== Mus musculus Akr1c18 (Aldo-keto reductase family 1 member C18) ==

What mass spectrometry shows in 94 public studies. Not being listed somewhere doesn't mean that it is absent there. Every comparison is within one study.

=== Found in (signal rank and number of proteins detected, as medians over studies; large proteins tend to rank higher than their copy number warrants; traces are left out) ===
  lymph node T cells — #880 of 7000 (1 study)
  ovary — #1100 of 6900 (2 studies, 99 to 2000)
  urine — #600 of 2000 (1 study)
  liver — #1200 of 5200 (32 studies, middle half 1000 to 1900)
  kidney — #1300 of 4900 (18 studies, middle half 1100 to 2100)
  Th2 cells — #1500 of 7200 (2 studies, 350 to 2700)
  osteoclasts — #1200 of 3400 (1 study)
  small intestine — #2000 of 6900 (1 study)
  subcutaneous adipose tissue — #1900 of 6200 (2 studies, 1100 to 2800)
  Y1 cells — #1500 of 3400 (1 study)
  gastric epithelial cells — #1700 of 4400 (1 study)
  leukemia stem cells — #2000 of 6100 (2 studies, 1600 to 2300)
  blood basophils — #1700 of 3700 (1 study)
  CD4+ T cells — #2300 of 6100 (3 studies, 440 to 3500)
  Th17 cells — #2400 of 6000 (1 study)
  tendon — #1500 of 2300 (1 study)
  colon — #3000 of 9400 (2 studies, 2100 to 3900)
  colon epithelial cells — #2800 of 7300 (2 studies, 2700 to 3000)
  hepatocytes — #2500 of 5500 (2 studies, 2100 to 2900)
  LM3 cells — #2900 of 5800 (1 study)
  subcutaneous white adipose tissue — #3500 of 6900 (2 studies, 2300 to 4600)
  reprogrammed hepatocytes — #2600 of 3800 (1 study)
  testis — #3900 of 8400 (1 study)
  adipose tissue — #3900 of 6500 (1 study)
  paw skin — #4200 of 6900 (2 studies, 4000 to 4400)
  lung adenocarcinoma cells — #3900 of 5500 (1 study)
  kidney glomerulus — #5500 of 8800 (1 study)
  hippocampus — #5500 of 8400 (1 study)
  brain — #5200 of 7400 (2 studies, 2900 to 7400)

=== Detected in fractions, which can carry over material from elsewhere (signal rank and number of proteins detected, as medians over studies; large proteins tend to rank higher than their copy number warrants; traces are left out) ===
  liver, nuclear extract — #820 of 6500 (1 study)
  kidney, nuclear extract — #940 of 7200 (1 study)
  liver, membranes — #970 of 3500 (1 study)

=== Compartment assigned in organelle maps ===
  cytoplasm — liver

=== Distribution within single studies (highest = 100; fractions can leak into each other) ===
  kidney 100, liver 57, brain 32

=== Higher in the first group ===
  CD3/CD28 activation for 24 h vs non-stimulated, empty vector, in primary CD4+ T cells from mice transduced with an empty vector: 1.6× (n=4)
  CD3/CD28 activation for 48 h vs non-stimulated, empty vector, in primary CD4+ T cells from mice transduced with an empty vector: 3.8× (n=4)
  CD3/CD28 stimulation for 48 h vs not stimulated, Foxk1 knockout, in CD8+ T cells from wild-type mice: quantified only in KO 48 h (n=4)
  Ctu1 knockout vs control, both with 50 nM rapamycin, in mouse EPP2 pancreatic cancer cells with doxycycline-induced Cas9: 1.5× (n=5)
  Elp3 knockout vs control, both with 50 nM rapamycin, in mouse EPP2 pancreatic cancer cells with doxycycline-induced Cas9: 2.4× (n=5)
  50 nM rapamycin (40 h) vs DMSO in Elp3 knockout cells, in mouse EPP2 pancreatic cancer cells with doxycycline-induced Cas9: 1.8× (n=5)
  4 weeks vs 1 week of age, in kidney of C57BL/6J mice: 31× (n=10)
  DEN-induced tumor vs saline-treated liver, in mitochondria isolated from liver of adult C3H/HeJ mice: 20× (n=8)
  DEN-induced tumor vs nontumor tissue of DEN-treated mice, in mitochondria isolated from liver of adult C3H/HeJ mice: 19× (n=9)
  CCl4 vs olive oil control, in liver of male C57BL/6 mice: 1.4× (n=3)
  liver-specific Lonp1 knockout vs wild type, in liver of mice: quantified only in Lonp1 knockout (n=3)
  450 mOsm/l medium vs 350 mOsm/l control, both at 37 °C, in quiescent primary lung fibroblasts from mice, grown to confluence in culture: 3.2× (n=2)
  siRNA knockdown vs negative control siRNA, in cultured NG2-positive pericytes from mouse skin: 2.2× (n=3)
  pathogenic Th2 (TSLP + anti-GITR) vs classical Th2 polarisation, in HDAC1 knockout cells, in in vitro polarised CD4+ T cells from spleen and lymph nodes of mice: 2.6× (n=4)

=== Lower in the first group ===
  FOXK1 overexpression vs empty vector, both activated with CD3/CD28 for 48 h, in primary CD4+ T cells from mice transduced with a Foxk1 vector vs primary CD4+ T cells from mice transduced with an empty vector: 1.5× (n=4)
  6-AN/Cys@ZIF-8 (24 h) vs untreated, in mouse Hepa1-6 hepatoma cells: 1.6× (n=4)
  ischemia-reperfusion injury vs sham, both on control diet, in kidney of male mice: 1.6× (n=3)
  liver-specific Uox knockout vs control, in kidney of mice with hepatocyte-specific Uox deletion and control mice: 3× (n=6)
  Apc/Smad4 intestinal cancer cachexia vs wild-type littermates, females, in liver of C57BL/6N-background mice: 1.3× (n=2)
  Apc/Smad4 intestinal cancer cachexia vs wild-type littermates, males, in liver of C57BL/6N-background mice: 1.4× (n=2)
  SEKI melanoma xenograft cachexia vs tumour-free controls, males, in liver of BALB/c nude mice: 1.7× (n=2)
  4 weeks vs 1 week of age, in liver of C57BL/6J mice: 7.8× (n=10)
  32 °C vs 37 °C, both in 350 mOsm/l medium, in quiescent primary lung fibroblasts from mice, grown to confluence in culture: 2× (n=2)
  imiquimod with vehicle gel vs vehicle gel only, in back skin of adult mice: 2× (n=6)

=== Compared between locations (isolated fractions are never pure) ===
  distal vs proximal colon epithelium, in Mus musculus: 1.8× lower (n=4)
  kidney vs brain, in Mus musculus: 3.1× higher (n=2)
  kidney vs liver, ZT7, in Mus musculus nuclear extract: 4.9× lower (n=3)
  lung vs liver, ZT7, in Mus musculus nuclear extract: quantified only in Liver ZT7 (n=3)
  lung vs liver, ZT10, in Mus musculus nuclear extract: quantified only in Liver ZT10 (n=3)